**Polar metabolites of the lung in young adult female C57BL/6 mice**

Lungs of 3-month-old female C57BL/6NCrl mice were snap frozen, then homogenized and extracted with methanol and water. The extracts were analysed by targeted negative-mode LC-MS/MS against a reference library of small polar metabolites. The work is part of a study mapping age- and sex-related metabolic change across mouse organs.

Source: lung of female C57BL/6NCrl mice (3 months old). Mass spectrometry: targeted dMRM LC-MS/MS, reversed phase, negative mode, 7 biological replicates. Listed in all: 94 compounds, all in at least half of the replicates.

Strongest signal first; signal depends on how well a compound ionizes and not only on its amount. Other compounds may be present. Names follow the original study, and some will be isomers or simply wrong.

1. Malic acid
2. Glutathione
3. AMP or dGMP
4. Glutamic acid
5. Glutathione disulfide
6. UDP-glucose or UDP-galactose
7. Aspartic acid
8. Taurine
9. Citric acid or Isocitric acid
10. myo-Inositol
11. Glycerol 3-phosphate
12. NAD+
13. Succinic acid
14. UDP-N-acetylglucosamine
15. UMP
16. Uric acid
17. Citramalic acid or 2-Hydroxyglutaric acid
18. 3-Hydroxybutyric acid
19. dGTP or ATP
20. Phosphoethanolamine
21. Lactic acid
22. IMP
23. Sedoheptulose 7-phosphate
24. Dihydroxyacetone phosphate
25. Pantothenic acid
26. Phenylalanine
27. dGDP or ADP
28. Tryptophan
29. 2-Oxoglutaric acid
30. Aconitic acid
31. UTP
32. CMP
33. 2-Phosphoglyceric acid
34. Tyrosine
35. Methionine
36. Glutamine
37. Xanthine
38. Creatine
39. Carnitine
40. Uridine
41. ITP
42. Phosphoenolpyruvic acid
43. 2-Aminoadipic acid
44. gamma-Glutamylcysteine
45. UDP
46. Malonic acid
47. Salicylic acid
48. cAMP
49. Threonine
50. CDP
51. Pyruvic acid
52. 5'-Methylthioadenosine
53. Hypoxanthine
54. Mannose or Sorbose
55. Homocitric acid
56. IDP
57. Carbamoylaspartic acid
58. 3-Methylpyruvic acid
59. Serine
60. Uracil
61. 4-Hydroxyglutamic acid
62. Sphinganine
63. Adenine
64. Coenzyme A
65. Adenylosuccinic acid
66. Allantoin
67. CTP
68. Citrulline
69. FAD
70. S-Adenosylhomocysteine
71. NADP+
72. Asparagine
73. GTP
74. Histidine
75. Deoxyribose 5-phosphate
76. GDP
77. Xanthosine
78. Kynurenine
79. Maleic acid
80. Glyceric acid
81. Guanine
82. cGMP
83. Pyridoxal 5'-phosphate
84. Arginine
85. Adipic acid or Methylglutaric acid or 2,2-Dimethylsuccinic acid
86. trans-4-Hydroxyproline
87. Leucine or Isoleucine
88. 2-Deoxyribose
89. Deoxyuridine
90. Argininosuccinic acid
91. Proline
92. Nicotinic acid mononucleotide
93. 5-Hydroxyindoleacetic acid
94. Creatinine

Glutathione ranks second only to malic acid, fitting the lung's exposure to inhaled oxidants. UDP-glucose and UDP-N-acetylglucosamine, precursors for glycogen and glycosylation, are also prominent. Lung is a blood-rich tissue, so part of the signal may come from blood.